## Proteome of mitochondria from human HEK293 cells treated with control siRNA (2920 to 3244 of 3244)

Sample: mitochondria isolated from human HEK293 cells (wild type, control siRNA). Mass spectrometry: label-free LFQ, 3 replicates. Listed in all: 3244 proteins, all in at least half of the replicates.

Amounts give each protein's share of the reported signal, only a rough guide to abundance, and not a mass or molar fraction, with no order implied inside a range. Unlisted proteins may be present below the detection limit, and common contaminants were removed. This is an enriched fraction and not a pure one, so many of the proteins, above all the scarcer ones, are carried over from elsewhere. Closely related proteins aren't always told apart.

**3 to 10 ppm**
• ABCF2, ATP-binding cassette sub-family F member 2 [Q9UG63]
• ABHD17B, Alpha/beta hydrolase domain-containing protein 17B [Q5VST6] [known location: cell membrane and recycling endosome membrane]
• ABHD6, Monoacylglycerol lipase ABHD6 [Q9BV23] [known location: late endosome membrane and lysosome]
• ABLIM1, Actin-binding LIM protein 1 [O14639] [known location: cytoplasm and cytoskeleton]
• ACADL, Long-chain specific acyl-CoA dehydrogenase, mitochondrial [P28330] [known location: mitochondrion]
• ACBD3, Golgi resident protein GCP60 [Q9H3P7] [known location: Golgi and mitochondrion]
• ADCK2, Uncharacterized aarF domain-containing protein kinase 2 [Q7Z695] [known location: mitochondrion and membrane]
• ADIPOR1, Adiponectin receptor protein 1 [Q96A54] [known location: cell membrane]
• ADNP, Activity-dependent neuroprotector homeobox protein [Q9H2P0] [known location: nucleus and chromosome]
• ADO, 2-aminoethanethiol dioxygenase [Q96SZ5]
• AGPAT3, 1-acyl-sn-glycerol-3-phosphate acyltransferase gamma [Q9NRZ7] [known location: endoplasmic reticulum and nucleus]
• AIF1L, Allograft inflammatory factor 1-like [Q9BQI0] [known location: cytoplasm and cytoskeleton]
• AIFM2, Ferroptosis suppressor protein 1 [Q9BRQ8] [known location: lipid droplet and cell membrane]
• ALG11, GDP-Man:Man(3)GlcNAc(2)-PP-Dol alpha-1,2-mannosyltransferase [Q2TAA5] [known location: endoplasmic reticulum]
• ALG12, Dol-P-Man:Man(7)GlcNAc(2)-PP-Dol alpha-1,6-mannosyltransferase [Q9BV10] [known location: endoplasmic reticulum]
• ALKBH5, RNA demethylase ALKBH5 [Q6P6C2] [known location: nucleus]
• APEH, Acylamino-acid-releasing enzyme [P13798] [known location: cytoplasm]
• ARHGAP12, Rho GTPase-activating protein 12 [Q8IWW6]
• ARHGAP17, Rho GTPase-activating protein 17 [Q68EM7] [known location: membrane and cytoplasm]
• ARHGAP5, Rho GTPase-activating protein 5 [Q13017] [known location: cytoplasm and cell membrane]
• ASCC2, Activating signal cointegrator 1 complex subunit 2 [Q9H1I8] [known location: nucleus]
• ASCC3, Activating signal cointegrator 1 complex subunit 3 [Q8N3C0] [known location: nucleus and cytoplasm]
• ATPSCKMT, ATP synthase subunit C lysine N-methyltransferase [Q6P4H8] [known location: mitochondrion]
• ATXN2, Ataxin-2 [Q99700] [known location: cytoplasm]
• BBC3, Bcl-2-binding component 3, isoforms 1/2 [Q9BXH1] [known location: mitochondrion]
• BCL2L1, Bcl-2-like protein 1 [Q07817] [known location: mitochondrion and cytoplasmic vesicle]
• BRIX1, Ribosome biogenesis protein BRX1 homolog [Q8TDN6] [known location: nucleus and nucleolus]
• BYSL, Bystin [Q13895] [known location: cytoplasm and nucleus]
• BZW1, eIF5-mimic protein 2 [Q7L1Q6]
• C6orf47, Uncharacterized protein C6orf47 [O95873]
• CAPN2, Calpain-2 catalytic subunit [P17655] [known location: cytoplasm and cell membrane]
• CARD19, Caspase recruitment domain-containing protein 19 [Q96LW7] [known location: nucleus and endoplasmic reticulum]
• CBFB, Core-binding factor subunit beta [Q13951] [known location: nucleus]
• CBR3, Carbonyl reductase [NADPH] 3 [O75828] [known location: cytoplasm]
• CBX5, Chromobox protein homolog 5 [P45973] [known location: nucleus and chromosome]
• CC2D1A, Coiled-coil and C2 domain-containing protein 1A [Q6P1N0] [known location: cytoplasm and nucleus]
• CCNB1, G2/mitotic-specific cyclin-B1 [P14635] [known location: cytoplasm and nucleus]
• CD151, CD151 antigen [P48509] [known location: cell membrane]
• CDK4, Cyclin-dependent kinase 4 [P11802] [known location: cytoplasm and nucleus]
• CEP170, Centrosomal protein of 170 kDa [Q5SW79] [known location: cytoplasm and cytoskeleton]
• CEP43, Centrosomal protein 43 [O95684] [known location: cytoplasm and cytoskeleton]
• CHAF1B, Chromatin assembly factor 1 subunit B [Q13112] [known location: nucleus and cytoplasm]
• CHTOP, Chromatin target of PRMT1 protein [Q9Y3Y2] [known location: nucleus and nucleolus]
• CIAO2B, Cytosolic iron-sulfur assembly component 2B [Q9Y3D0] [known location: nucleus and cytoplasm]
• CNNM1/CNNM2, Metal transporter CNNM1 [Q9NRU3] [known location: cell membrane]
• CNPY4, Protein canopy homolog 4 [Q8N129] [known location: secreted]
• CNTNAP2, Contactin-associated protein-like 2 [Q9UHC6] [known location: membrane and cell projection]
• COCH, Cochlin [O43405] [known location: secreted and extracellular space]
• COMMD3, COMM domain-containing protein 3 [Q9UBI1] [known location: cytoplasm and nucleus]
• COMMD8, COMM domain-containing protein 8 [Q9NX08] [known location: cytoplasm and nucleus]
• COPB2, Coatomer subunit beta' [P35606] [known location: cytoplasm and cytosol]
• COPG1, Coatomer subunit gamma-1 [Q9Y678] [known location: cytoplasm and Golgi]
• COPS8, COP9 signalosome complex subunit 8 [Q99627] [known location: cytoplasm and nucleus]
• CPNE1, Copine-1 [Q99829] [known location: nucleus and cytoplasm]
• CTBP1, C-terminal-binding protein 1 [Q13363] [known location: cytoplasm and nucleus]
• CTSV, Cathepsin L2 [O60911] [known location: lysosome]
• CUL4B, Cullin-4B [Q13620] [known location: cytoplasm and nucleus]
• CUTC, Copper homeostasis protein cutC homolog [Q9NTM9] [known location: cytoplasm and nucleus]
• DAB2, Disabled homolog 2 [P98082] [known location: cytoplasm and cytoplasmic vesicle]
• DCAF7, DDB1- and CUL4-associated factor 7 [P61962] [known location: cytoplasm and nucleus]
• DCTN3, Dynactin subunit 3 [O75935] [known location: cytoplasm and cytoskeleton]
• DCUN1D5, DCN1-like protein 5 [Q9BTE7] [known location: nucleus and cytoplasm]
• DDX20, Probable ATP-dependent RNA helicase DDX20 [Q9UHI6] [known location: cytoplasm and nucleus]
• DDX39A, ATP-dependent RNA helicase DDX39A [O00148] [known location: nucleus and cytoplasm]
• DDX42, ATP-dependent RNA helicase DDX42 [Q86XP3] [known location: cytoplasm and nucleus]
• DENND10/DENND10P1, DENN domain-containing protein 10 [Q8TCE6] [known location: late endosome]
• DENND6A, Protein DENND6A [Q8IWF6] [known location: recycling endosome and cytoplasm]
• DHRS3, Short-chain dehydrogenase/reductase 3 [O75911] [known location: membrane]
• DIS3, Exosome complex exonuclease RRP44 [Q9Y2L1] [known location: cytoplasm and nucleus]
• DOCK9, Dedicator of cytokinesis protein 9 [Q9BZ29] [known location: endomembrane system]
• DOLPP1, Dolichyldiphosphatase 1 [Q86YN1] [known location: endoplasmic reticulum]
• DSC2, Desmocollin-2 [Q02487] [known location: cell membrane and cell junction]
• DUS2, tRNA-dihydrouridine(20) synthase [NAD(P)+]-like [Q9NX74] [known location: cytoplasm and endoplasmic reticulum]
• DUSP3, Dual specificity protein phosphatase 3 [P51452] [known location: nucleus and cytoplasm]
• EBNA1BP2, Probable rRNA-processing protein EBP2 [Q99848] [known location: nucleus and nucleolus]
• EFR3B, Protein EFR3 homolog B [Q9Y2G0] [known location: cell membrane and cytoplasm]
• EGLN1, Egl nine homolog 1 [Q9GZT9] [known location: cytoplasm and nucleus]
• EIF2A, Eukaryotic translation initiation factor 2A [Q9BY44]
• EIF3J, Eukaryotic translation initiation factor 3 subunit J [O75822] [known location: cytoplasm]
• EIF4A2, Eukaryotic initiation factor 4A-II [Q14240]
• EPS15, Epidermal growth factor receptor substrate 15 [P42566] [known location: cytoplasm and cell membrane]
• ERAP1, Endoplasmic reticulum aminopeptidase 1 [Q9NZ08] [known location: endoplasmic reticulum]
• ERAP2, Endoplasmic reticulum aminopeptidase 2 [Q6P179] [known location: endoplasmic reticulum]
• EXOC8, Exocyst complex component 8 [Q8IYI6] [known location: cytoplasm and perinuclear region]
• EXTL3, Exostosin-like 3 [O43909] [known location: endoplasmic reticulum and Golgi]
• FADS1, Acyl-CoA (8-3)-desaturase [O60427] [known location: endoplasmic reticulum and mitochondrion]
• FAM171A2, Protein FAM171A2 [A8MVW0] [known location: membrane]
• FAM8A1, Protein FAM8A1 [Q9UBU6] [known location: membrane]
• FAM91A1, Protein FAM91A1 [Q658Y4] [known location: Golgi and cytoplasmic vesicle]
• FANCI, Fanconi anemia group I protein [Q9NVI1] [known location: nucleus and cytoplasm]
• FAR2, Fatty acyl-CoA reductase 2 [Q96K12] [known location: peroxisome]
• FBXW11/BTRC, F-box/WD repeat-containing protein 11 [Q9UKB1] [known location: cytoplasm and nucleus]
• FCHO2, F-BAR domain only protein 2 [Q0JRZ9] [known location: membrane and clathrin-coated pit]
• FHIT, Bis(5'-adenosyl)-triphosphatase [P49789] [known location: cytoplasm and mitochondrion]
• FPGS, Folylpolyglutamate synthase, mitochondrial [Q05932] [known location: mitochondrion and cytoplasm]
• FZD6, Frizzled-6 [O60353] [known location: membrane and cell membrane]
• GALK1, Galactokinase [P51570]
• GCLM, Glutamate--cysteine ligase regulatory subunit [P48507]
• GEMIN4, Gem-associated protein 4 [P57678] [known location: cytoplasm and nucleus]
• GGCT, Gamma-glutamylcyclotransferase [O75223]
• GGT7, Glutathione hydrolase 7 [Q9UJ14] [known location: membrane]
• GIT1, ARF GTPase-activating protein GIT1 [Q9Y2X7] [known location: cytoplasm and synapse]
• GLT8D1, Glycosyltransferase 8 domain-containing protein 1 [Q68CQ7] [known location: membrane]
• GNPTAB, N-acetylglucosamine-1-phosphotransferase subunits alpha/beta [Q3T906] [known location: Golgi]
• GPC3, Glypican-3 [P51654] [known location: cell membrane]
• GPHN, Gephyrin [Q9NQX3] [known location: postsynaptic cell membrane and cell membrane]
• GSK3B, Glycogen synthase kinase-3 beta [P49841] [known location: cytoplasm and nucleus]
• GTF3C1, General transcription factor 3C polypeptide 1 [Q12789] [known location: nucleus]
• GTF3C3, General transcription factor 3C polypeptide 3 [Q9Y5Q9] [known location: nucleus]
• GYG1, Glycogenin-1 [P46976] [known location: cytoplasm and nucleus]
• H6PD, GDH/6PGL endoplasmic bifunctional protein [O95479] [known location: endoplasmic reticulum]
• HAUS6, HAUS augmin-like complex subunit 6 [Q7Z4H7] [known location: cytoplasm and cytoskeleton]
• HGSNAT, Heparan-alpha-glucosaminide N-acetyltransferase [Q68CP4] [known location: lysosome]
• HIGD1A, HIG1 domain family member 1A, mitochondrial [Q9Y241] [known location: mitochondrion]
• HOMER1, Homer protein homolog 1 [Q86YM7] [known location: cytoplasm and postsynaptic density]
• HP1BP3, Heterochromatin protein 1-binding protein 3 [Q5SSJ5] [known location: nucleus and chromosome]
• HPSE, Heparanase [Q9Y251] [known location: lysosome and secreted]
• HSPA12A, Heat shock 70 kDa protein 12A [O43301] [known location: cytoplasm and nucleus]
• HYCC1, Hyccin [Q9BYI3] [known location: cytoplasm and cytosol]
• IGSF3, Immunoglobulin superfamily member 3 [O75054] [known location: membrane]
• IGSF8, Immunoglobulin superfamily member 8 [Q969P0] [known location: cell membrane]
• INCENP, Inner centromere protein [Q9NQS7] [known location: nucleus and chromosome]
• IPO9, Importin-9 [Q96P70] [known location: cytoplasm and nucleus]
• IRGQ, Immunity-related GTPase family Q protein [Q8WZA9] [known location: lysosome and cytoplasmic vesicle]
• ITSN2, Intersectin-2 [Q9NZM3] [known location: cytoplasm]
• JCAD, Junctional cadherin 5-associated protein [Q9P266] [known location: cell junction and adherens junction]
• KDELR1, ER lumen protein-retaining receptor 1 [P24390] [known location: Golgi and cytoplasmic vesicle]
• KDELR2, ER lumen protein-retaining receptor 2 [P33947] [known location: endoplasmic reticulum and Golgi]
• KDM1A, Lysine-specific histone demethylase 1A [O60341] [known location: nucleus and chromosome]
• KLC2, Kinesin light chain 2 [Q9H0B6] [known location: cytoplasm and cytoskeleton]
• KRI1, Protein KRI1 homolog [Q8N9T8]
• LIN28B, Protein lin-28 homolog B [Q6ZN17] [known location: nucleus and nucleolus]
• LLGL2, LLGL scribble cell polarity complex component 2 [Q6P1M3] [known location: cytoplasm]
• LMO7, LIM domain only protein 7 [Q8WWI1]
• LRCH2, Leucine-rich repeat and calponin homology domain-containing protein 2 [Q5VUJ6]
• LRRFIP1, Leucine-rich repeat flightless-interacting protein 1 [Q32MZ4] [known location: nucleus and cytoplasm]
• LTN1, E3 ubiquitin-protein ligase listerin [O94822] [known location: cytoplasm and cytosol]
• MAP1S, Microtubule-associated protein 1S [Q66K74] [known location: nucleus and cytoplasm]
• MAP2K7, Dual specificity mitogen-activated protein kinase kinase 7 [O14733] [known location: nucleus and cytoplasm]
• MAP7D1, MAP7 domain-containing protein 1 [Q3KQU3] [known location: cytoplasm and cytoskeleton]
• MBD3, Methyl-CpG-binding domain protein 3 [O95983] [known location: nucleus and chromosome]
• MCM2, DNA replication licensing factor MCM2 [P49736] [known location: nucleus and chromosome]
• ME1, NADP-dependent malic enzyme [P48163] [known location: cytoplasm]
• MFAP1, Microfibrillar-associated protein 1 [P55081] [known location: nucleus]
• MGMT, Methylated-DNA--protein-cysteine methyltransferase [P16455] [known location: nucleus]
• MGRN1, E3 ubiquitin-protein ligase MGRN1 [O60291] [known location: early endosome and cytoplasm]
• MICU3, Calcium uptake protein 3, mitochondrial [Q86XE3] [known location: mitochondrion]
• MMADHC, Cobalamin trafficking protein CblD [Q9H3L0] [known location: cytoplasm and mitochondrion]
• MOCS1, Molybdenum cofactor biosynthesis protein 1 [Q9NZB8]
• MSH6, DNA mismatch repair protein Msh6 [P52701] [known location: nucleus and chromosome]
• MTR, Methionine synthase [Q99707] [known location: cytoplasm]
• MVB12A, Multivesicular body subunit 12A [Q96EY5] [known location: cytoplasm and nucleus]
• MYCBP2, E3 ubiquitin-protein ligase MYCBP2 [O75592] [known location: nucleus and cell projection]
• MYEF2, Myelin expression factor 2 [Q9P2K5] [known location: nucleus]
• MYO5A, Unconventional myosin-Va [Q9Y4I1]
• NAA20, N-alpha-acetyltransferase 20 [P61599] [known location: cytoplasm and nucleus]
• NASP, Nuclear autoantigenic sperm protein [P49321] [known location: cytoplasm and nucleus]
• NCAPG, Condensin complex subunit 3 [Q9BPX3] [known location: nucleus and cytoplasm]
• NCDN, Neurochondrin [Q9UBB6] [known location: cytoplasm and cytosol]
• NCEH1, Neutral cholesterol ester hydrolase 1 [Q6PIU2] [known location: cell membrane and microsome]
• NHSL3, NHS-like protein 3 [Q9P206]
• NISCH, Nischarin [Q9Y2I1] [known location: cell membrane and cytoplasm]
• NIT1, Deaminated glutathione amidase [Q86X76] [known location: mitochondrion and cytoplasm]
• NOSIP, Nitric oxide synthase-interacting protein [Q9Y314] [known location: cytoplasm and nucleus]
• NRDC, Nardilysin [O43847] [known location: mitochondrion and cell projection]
• NT5C3B, 7-methylguanosine phosphate-specific 5'-nucleotidase [Q969T7] [known location: cytoplasm]
• NUDT12, NAD-capped RNA hydrolase NUDT12 [Q9BQG2] [known location: cytoplasm and peroxisome]
• NUDT8, Mitochondrial coenzyme A diphosphatase NUDT8 [Q8WV74] [known location: mitochondrion]
• NXF1, Nuclear RNA export factor 1 [Q9UBU9] [known location: nucleus and nucleoplasm]
• OGDHL, 2-oxoglutarate dehydrogenase-like, mitochondrial [Q9ULD0] [known location: mitochondrion]
• OTULINL, Inactive ubiquitin thioesterase OTULINL [Q9NUU6] [known location: cytoplasm and endoplasmic reticulum]
• PALM, Paralemmin-1 [O75781] [known location: cell membrane and cell projection]
• PARP16, Protein mono-ADP-ribosyltransferase PARP16 [Q8N5Y8] [known location: endoplasmic reticulum]
• PAWR, PRKC apoptosis WT1 regulator protein [Q96IZ0] [known location: cytoplasm and nucleus]
• PBRM1, Protein polybromo-1 [Q86U86] [known location: nucleus]
• PDS5B, Sister chromatid cohesion protein PDS5 homolog B [Q9NTI5] [known location: nucleus]
• PDXDC1, Pyridoxal-dependent decarboxylase domain-containing protein 1 [Q6P996]
• PDXK, Pyridoxal kinase [O00764] [known location: cytoplasm and cytosol]
• PEA15, Astrocytic phosphoprotein PEA-15 [Q15121] [known location: cytoplasm]
• PEX11B, Peroxisomal membrane protein 11B [O96011] [known location: peroxisome]
• PEX19, Peroxisomal biogenesis factor 19 [P40855] [known location: cytoplasm and peroxisome]
• PEX6, Peroxisomal ATPase PEX6 [Q13608] [known location: cytoplasm and cytosol]
• PGLS, 6-phosphogluconolactonase [O95336] [known location: cytoplasm]
• PGM1, Phosphoglucomutase-1 [P36871] [known location: cytoplasm]
• PHF6, PHD finger protein 6 [Q8IWS0] [known location: nucleus and nucleolus]
• PIGK, GPI-anchor transamidase [Q92643] [known location: endoplasmic reticulum]
• PIGO, GPI ethanolamine phosphate transferase 3, catalytic subunit [Q8TEQ8] [known location: endoplasmic reticulum]
• PIP4K2A, Phosphatidylinositol 5-phosphate 4-kinase type-2 alpha [P48426] [known location: cell membrane and nucleus]
• PKMYT1, Membrane-associated tyrosine- and threonine-specific cdc2-inhibitory kinase [Q99640] [known location: endoplasmic reticulum and Golgi]
• PLA2G12A, Group XIIA secretory phospholipase A2 [Q9BZM1] [known location: secreted and cytoplasm]
• PLEKHA1, Pleckstrin homology domain-containing family A member 1 [Q9HB21] [known location: cytoplasm and cell membrane]
• PLEKHA5, Pleckstrin homology domain-containing family A member 5 [Q9HAU0] [known location: cytoplasm]
• POLR2C, DNA-directed RNA polymerase II subunit RPB3 [P19387] [known location: nucleus]
• PPAT, Amidophosphoribosyltransferase [Q06203]
• PPP1R10, Serine/threonine-protein phosphatase 1 regulatory subunit 10 [Q96QC0] [known location: nucleus and chromosome]
• PPP2R5E, Serine/threonine-protein phosphatase 2A 56 kDa regulatory subunit epsilon isoform [Q16537] [known location: cytoplasm]
• PREP, Prolyl endopeptidase [P48147] [known location: cytoplasm]
• PRKAA1, 5'-AMP-activated protein kinase catalytic subunit alpha-1 [Q13131] [known location: cytoplasm and nucleus]
• PRRC1, Protein PRRC1 [Q96M27] [known location: Golgi and cytoplasm]
• PRRC2A, Protein PRRC2A [P48634] [known location: cytoplasm and nucleus]
• PRRC2C, Protein PRRC2C [Q9Y520] [known location: cytoplasm and stress granule]
• PSMD8, 26S proteasome non-ATPase regulatory subunit 8 [P48556]
• PSME2, Proteasome activator complex subunit 2 [Q9UL46]
• PSME3, Proteasome activator complex subunit 3 [P61289] [known location: nucleus and cytoplasm]
• PSPH, Phosphoserine phosphatase [P78330] [known location: cytoplasm and cytosol]
• PTDSS1, Phosphatidylserine synthase 1 [P48651] [known location: endoplasmic reticulum]
• PTP4A2, Protein tyrosine phosphatase type IVA 2 [Q12974] [known location: cell membrane and early endosome]
• PTPN9, Tyrosine-protein phosphatase non-receptor type 9 [P43378] [known location: cytoplasm]
• PTPRA, Receptor-type tyrosine-protein phosphatase alpha [P18433] [known location: cell membrane and cell junction]
• PYGB, Glycogen phosphorylase, brain form [P11216]
• RAB3B, Ras-related protein Rab-3B [P20337] [known location: cell membrane and Golgi]
• RAB3D, Ras-related protein Rab-3D [O95716] [known location: cell membrane]
• RAB6B, Ras-related protein Rab-6B [Q9NRW1] [known location: Golgi and endoplasmic reticulum]
• RBM25, RNA-binding protein 25 [P49756] [known location: nucleus and cytoplasm]
• RFT1, Man(5)GlcNAc(2)-PP-dolichol translocation protein RFT1 [Q96AA3] [known location: endoplasmic reticulum]
• RGS10, Regulator of G-protein signaling 10 [O43665] [known location: cytoplasm and cytosol]
• RIOK2, Serine/threonine-protein kinase RIO2 [Q9BVS4] [known location: cytoplasm]
• RNF114, E3 ubiquitin-protein ligase RNF114 [Q9Y508] [known location: cytoplasm and nucleus]
• RNPS1, RNA-binding protein with serine-rich domain 1 [Q15287] [known location: nucleus and cytoplasm]
• ROBO1, Roundabout homolog 1 [Q9Y6N7] [known location: cell membrane and cell projection]
• RPAP3, RNA polymerase II-associated protein 3 [Q9H6T3]
• RRM2, Ribonucleoside-diphosphate reductase subunit M2 [P31350] [known location: cytoplasm and nucleus]
• RRP1, Ribosomal RNA processing protein 1 homolog A [P56182] [known location: nucleus and nucleolus]
• RRS1, Ribosome biogenesis regulatory protein homolog [Q15050] [known location: nucleus and nucleolus]
• RSL1D1, Ribosomal L1 domain-containing protein 1 [O76021] [known location: nucleus and nucleolus]
• SAMD4B, Protein Smaug homolog 2 [Q5PRF9] [known location: cytoplasm and nucleus]
• SAP18, Histone deacetylase complex subunit SAP18 [O00422] [known location: nucleus and cytoplasm]
• SARNP, SAP domain-containing ribonucleoprotein [P82979] [known location: nucleus]
• SEC31A, Protein transport protein Sec31A [O94979] [known location: cytoplasm and cytoplasmic vesicle]
• SELENON, Selenoprotein N [Q9NZV5] [known location: endoplasmic reticulum]
• SERPINE2, Glia-derived nexin [P07093] [known location: secreted and extracellular space]
• SF3B6, Splicing factor 3B subunit 6 [Q9Y3B4] [known location: nucleus]
• SGPP1, Sphingosine-1-phosphate phosphatase 1 [Q9BX95] [known location: endoplasmic reticulum and cell membrane]
• SKIC2, Superkiller complex protein 2 [Q15477] [known location: nucleus and cytoplasm]
• SLC25A30, Kidney mitochondrial carrier protein 1 [Q5SVS4] [known location: mitochondrion]
• SLC25A51, Mitochondrial nicotinamide adenine dinucleotide transporter SLC25A51 [Q9H1U9] [known location: mitochondrion]
• SLC26A2, Sulfate transporter [P50443] [known location: cell membrane and apical cell membrane]
• SLC35B2, Adenosine 3'-phospho 5'-phosphosulfate transporter 1 [Q8TB61] [known location: Golgi]
• SLC39A7, Zinc transporter SLC39A7 [Q92504] [known location: endoplasmic reticulum and Golgi]
• SLC39A9, Zinc transporter ZIP9 [Q9NUM3] [known location: Golgi and cell membrane]
• SLC41A3, Solute carrier family 41 member 3 [Q96GZ6] [known location: mitochondrion]
• SLC6A8, Sodium- and chloride-dependent creatine transporter 1 [P48029] [known location: cell membrane and apical cell membrane]
• SMARCA4/SMARCA2, SWI/SNF-related matrix-associated actin-dependent regulator of chromatin subfamily A member 4 [P51532] [known location: nucleus]
• SMARCE1, SWI/SNF-related matrix-associated actin-dependent regulator of chromatin subfamily E member 1 [Q969G3] [known location: nucleus]
• SMS, Spermine synthase [P52788]
• SNRPB/SNRPN, Small nuclear ribonucleoprotein-associated proteins B and B' [P14678] [known location: cytoplasm and cytosol]
• SNRPE, Small nuclear ribonucleoprotein E [P62304] [known location: cytoplasm and cytosol]
• SNX1, Sorting nexin-1 [Q13596] [known location: endosome membrane and Golgi]
• SNX18, Sorting nexin-18 [Q96RF0] [known location: endomembrane system and endosome membrane]
• SORBS1, Sorbin and SH3 domain-containing protein 1 [Q9BX66] [known location: cell junction and adherens junction]
• SPART, Spartin [Q8N0X7] [known location: cytoplasm and midbody]
• SPECC1L, Cytospin-A [Q69YQ0] [known location: cytoplasm and cytoskeleton]
• SREK1, Splicing regulatory glutamine/lysine-rich protein 1 [Q8WXA9] [known location: nucleus]
• SRI, Sorcin [P30626] [known location: cytoplasm and sarcoplasmic reticulum membrane]
• SRPK2, SRSF protein kinase 2 [P78362] [known location: cytoplasm and nucleus]
• SRRM2, Serine/arginine repetitive matrix protein 2 [Q9UQ35] [known location: nucleus]
• SRRT, Serrate RNA effector molecule homolog [Q9BXP5] [known location: nucleus and nucleoplasm]
• SRSF2, Serine/arginine-rich splicing factor 2 [Q01130] [known location: nucleus and nucleoplasm]
• SRSF5, Serine/arginine-rich splicing factor 5 [Q13243] [known location: nucleus]
• STAM2, Signal transducing adapter molecule 2 [O75886] [known location: cytoplasm and early endosome membrane]
• STX16, Syntaxin-16 [O14662] [known location: Golgi and cytoplasm]
• SYNE2, Nesprin-2 [Q8WXH0] [known location: nucleus and sarcoplasmic reticulum membrane]
• TAB1, TGF-beta-activated kinase 1 and MAP3K7-binding protein 1 [Q15750] [known location: cytoplasm and cytosol]
• TAOK2, Serine/threonine-protein kinase TAO2 [Q9UL54] [known location: cytoplasmic vesicle membrane and cytoplasm]
• TBC1D15, TBC1 domain family member 15 [Q8TC07] [known location: cytoplasm]
• TGOLN2, Trans-Golgi network integral membrane protein 2 [O43493] [known location: cell membrane and Golgi]
• THG1L, Probable tRNA(His) guanylyltransferase [Q9NWX6] [known location: cytoplasm and mitochondrion]
• TMEM106B, Transmembrane protein 106B [Q9NUM4] [known location: late endosome membrane and lysosome]
• TMEM161A, Transmembrane protein 161A [Q9NX61] [known location: membrane]
• TMEM237, Transmembrane protein 237 [Q96Q45] [known location: membrane and cell projection]
• TMEM242, Transmembrane protein 242 [Q9NWH2] [known location: mitochondrion]
• TNPO2, Transportin-2 [O14787] [known location: cytoplasm and nucleus]
• TOP1MT, DNA topoisomerase I, mitochondrial [Q969P6] [known location: mitochondrion]
• TOR2A, Torsin-2A [Q5JU69] [known location: endoplasmic reticulum]
• TOR3A, Torsin-3A [Q9H497] [known location: cytoplasm and endoplasmic reticulum]
• TPM1, Tropomyosin alpha-1 chain [P09493] [known location: cytoplasm and cytoskeleton]
• TRMT2B, tRNA (uracil-5-)-methyltransferase homolog B [Q96GJ1] [known location: mitochondrion]
• TSN, Translin [Q15631] [known location: cytoplasm and nucleus]
• TSPAN14, Tetraspanin-14 [Q8NG11] [known location: cell membrane]
• TSR1, Pre-rRNA-processing protein TSR1 homolog [Q2NL82] [known location: nucleus and nucleolus]
• TSTD1, Thiosulfate:glutathione sulfurtransferase [Q8NFU3] [known location: cytoplasm and perinuclear region]
• TXNDC16, Thioredoxin domain-containing protein 16 [Q9P2K2] [known location: secreted and endoplasmic reticulum]
• UAP1, UDP-N-acetylhexosamine pyrophosphorylase [Q16222] [known location: cytoplasm and cytosol]
• UBA6, Ubiquitin-like modifier-activating enzyme 6 [A0AVT1]
• UBE2S, Ubiquitin-conjugating enzyme E2 S [Q16763]
• UBR4, E3 ubiquitin-protein ligase UBR4 [Q5T4S7] [known location: cytoplasm and cytoskeleton]
• UBXN6, UBX domain-containing protein 6 [Q9BZV1] [known location: cytoplasm and cytosol]
• UNC119B, Protein unc-119 homolog B [A6NIH7] [known location: cell projection and cilium]
• URI1, Unconventional prefoldin RPB5 interactor 1 [O94763] [known location: nucleus and cytoplasm]
• UROD, Uroporphyrinogen decarboxylase [P06132] [known location: cytoplasm and cytosol]
• USP10, Ubiquitin carboxyl-terminal hydrolase 10 [Q14694] [known location: cytoplasm and nucleus]
• UXS1, UDP-glucuronic acid decarboxylase 1 [Q8NBZ7] [known location: Golgi]
• VAC14, Protein VAC14 homolog [Q08AM6] [known location: endosome membrane and microsome membrane]
• VPS51, Vacuolar protein sorting-associated protein 51 homolog [Q9UID3] [known location: Golgi and recycling endosome]
• WASL, Actin nucleation-promoting factor WASL [O00401] [known location: cytoplasm and cytoskeleton]
• WBP11, WW domain-binding protein 11 [Q9Y2W2] [known location: nucleus and cytoplasm]
• WDFY1, WD repeat and FYVE domain-containing protein 1 [Q8IWB7] [known location: early endosome]
• WDR20, WD repeat-containing protein 20 [Q8TBZ3] [known location: cytoplasm and nucleus]
• WNK1, Serine/threonine-protein kinase WNK1 [Q9H4A3] [known location: cytoplasm and nucleus]
• XPR1, Solute carrier family 53 member 1 [Q9UBH6] [known location: cell membrane]
• YY1, Transcriptional repressor protein YY1 [P25490] [known location: nucleus]
• ZC3H7A, Zinc finger CCCH domain-containing protein 7A [Q8IWR0] [known location: nucleus]
• ZFR, Zinc finger RNA-binding protein [Q96KR1] [known location: nucleus and cytoplasm]

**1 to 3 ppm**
• BAZ1A, Bromodomain adjacent to zinc finger domain protein 1A [Q9NRL2] [known location: nucleus]
• CHMP4A, Charged multivesicular body protein 4a [Q9BY43] [known location: cytoplasmic vesicle membrane and late endosome membrane]
• CNST, Consortin [Q6PJW8] [known location: cell membrane and Golgi]
• DAAM1, Disheveled-associated activator of morphogenesis 1 [Q9Y4D1] [known location: cytoplasm and cytoskeleton]
• DDX47, Probable ATP-dependent RNA helicase DDX47 [Q9H0S4] [known location: nucleus and nucleolus]
• DPY30, Protein dpy-30 homolog [Q9C005] [known location: nucleus and Golgi]
• EFHD1/EFHD2, EF-hand domain-containing protein D1 [Q9BUP0] [known location: mitochondrion]
• FRYL, Protein furry homolog-like [O94915]
• GIT2, ARF GTPase-activating protein GIT2 [Q14161]
• HMGN1, Non-histone chromosomal protein HMG-14 [P05114] [known location: nucleus and cytoplasm]
• NCKIPSD, NCK-interacting protein with SH3 domain [Q9NZQ3] [known location: nucleus]
• OFD1, Centriole and centriolar satellite protein OFD1 [O75665] [known location: cytoplasm and cytoskeleton]
• OGFR, Opioid growth factor receptor [Q9NZT2] [known location: cytoplasm and nucleus]
• PDCD2L, Programmed cell death protein 2-like [Q9BRP1]
• PGP, Glycerol-3-phosphate phosphatase [A6NDG6]
• PTMA, Prothymosin alpha [P06454] [known location: nucleus]
• RASA3, Ras GTPase-activating protein 3 [Q14644] [known location: cell membrane]
• S100A9, Protein S100-A9 [P06702] [known location: secreted and cytoplasm]
• SATB1/SATB2, DNA-binding protein SATB1 [Q01826] [known location: nucleus and pml body]
• SNX19, Sorting nexin-19 [Q92543] [known location: early endosome membrane and cytoplasmic vesicle membrane]
• TCEA1, Transcription elongation factor A protein 1 [P23193] [known location: nucleus]
• WDR41, WD repeat-containing protein 41 [Q9HAD4] [known location: cytoplasm]